== N,N,N-Trimethyl-alanylproline betaine ==

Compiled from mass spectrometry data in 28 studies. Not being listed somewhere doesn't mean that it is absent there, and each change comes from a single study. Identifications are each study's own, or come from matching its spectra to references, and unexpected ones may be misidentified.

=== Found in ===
- blood plasma (Homo sapiens) | 9 studies
- skeletal muscle (Bos taurus) | 2 studies
- blood serum (Mus musculus) | 2 studies
- right ventricle (Rattus norvegicus) | 2 studies
- edible part (Allium cepa) | 1 study
- edible part (Allium sativum) | 1 study
- MDCK cells (Canis lupus familiaris) | 1 study
- edible part (Capsicum annuum) | 1 study
- edible part (Cicer arietinum) | 1 study
- edible part (Daucus carota) | 1 study
- edible part (Fragaria x ananassa) | 1 study
- edible part (Glycine max) | 1 study
- blood serum (Homo sapiens) | 1 study
- blood serum (Homo sapiens with Plasmodium falciparum) | 1 study
- urine (Homo sapiens) | 1 study
- fallopian tube epithelial cells (Homo sapiens) | 1 study
- ovarian cancer cells (Homo sapiens) | 1 study
- cerebrospinal fluid (Homo sapiens) | 1 study
- edible part (Lactuca sativa) | 1 study
- edible part (Malus domestica) | 1 study
- blood plasma (Mus musculus) | 1 study
- blood plasma (Mus musculus with Plasmodium chabaudi) | 1 study
- cecum (Mus musculus with Escherichia coli) | 1 study
- cecum (Mus musculus) | 1 study
- spleen B cells (Mus musculus) | 1 study
- cultured kidney cells (Mus musculus) | 1 study
- heart (Mus musculus) | 1 study
- colon contents (Mus musculus) | 1 study
- cecal contents (Mus musculus) | 1 study
- colon mucosa (Mus musculus) | 1 study
- mid small intestine contents (Mus musculus) | 1 study
- distal small intestine contents (Mus musculus) | 1 study
- gastrocnemius muscle (Mus musculus) | 1 study
- edible part (Musa acuminata) | 1 study
- edible part (Ocimum basilicum) | 1 study
- edible part (Phaseolus vulgaris) | 1 study
- edible part (Prunus persica) | 1 study
- edible part (Pyrus communis) | 1 study
- blood plasma (Rattus norvegicus) | 1 study
- edible part (Solanum lycopersicum) | 1 study
- edible part (Zea mays) | 1 study
- feces (microbial community with Homo sapiens) | 1 study

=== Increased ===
- amoxicillin vs vehicle [luminal contents of the cecum of C57BL/6 mice]: 63x (n=6)
- amoxicillin vs vehicle [luminal contents of the colon of C57BL/6 mice]: 51x (n=5)
- amoxicillin vs vehicle [luminal contents of the distal small intestine of C57BL/6 mice]: 6.1x (n=6)
- KPC tumor-bearing vs saline control, young mice [gastrocnemius muscle of young (8-week-old) male mice]: 1.8x (n=5)
- Exoc5 knockdown vs control [canine MDCK kidney cells]: 1.8x (n=6)
- SC144 vs vehicle, both in monocrotaline rats [right ventricular free wall of adult male rats]: 1.7x (n=10)

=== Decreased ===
- monocrotaline with vehicle vs control [right ventricular free wall of adult male rats]: 1.7x (n=10)